Plasma proteins in Malian children with clinical malaria compared with asymptomatic children in the wet season

Plasma was taken from Malian schoolchildren at their first clinical malaria episode of the transmission season. Clinical malaria was defined as fever with at least 2,500 asexual Plasmodium falciparum parasites per microlitre of blood. These samples were compared with plasma taken from asymptomatic children in October, mid-way through the wet season. All plasma was depleted of its fourteen most abundant proteins before label-free mass spectrometry.

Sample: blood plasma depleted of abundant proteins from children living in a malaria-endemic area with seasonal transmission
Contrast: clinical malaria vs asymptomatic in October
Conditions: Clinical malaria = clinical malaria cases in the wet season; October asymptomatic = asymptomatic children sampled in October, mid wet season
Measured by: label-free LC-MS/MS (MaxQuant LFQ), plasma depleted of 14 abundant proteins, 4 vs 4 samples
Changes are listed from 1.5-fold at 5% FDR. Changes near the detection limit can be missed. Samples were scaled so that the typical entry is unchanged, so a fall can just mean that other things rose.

Of 193 proteins compared, 1 was higher and none lower in “Clinical malaria” than in “October asymptomatic”.

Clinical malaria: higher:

| Gene | Protein | Fold | Same direction in | q |
| --- | --- | --- | --- | --- |
| LBP | Lipopolysaccharide-binding protein | 3.6-fold | 4/4 | 0.05 |

Lipopolysaccharide-binding protein is the protein that stands out. It is an acute-phase protein made by the liver in response to inflammatory cytokines, so its rise fits the systemic inflammation of febrile malaria. The malaria samples come from a later transmission season than the October samples.